## Uncharacterized protein (AIMP2), Cavia porcellus [H0VS03]

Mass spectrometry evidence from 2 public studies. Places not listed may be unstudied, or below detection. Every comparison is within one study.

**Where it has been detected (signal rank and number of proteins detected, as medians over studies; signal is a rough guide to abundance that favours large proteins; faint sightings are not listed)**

retina  no. 1200 of 6600 (1 study)
choroid  no. 1700 of 6700 (1 study)
sclera  no. 1700 of 6100 (1 study)
cochlea  no. 790 of 1300 (1 study)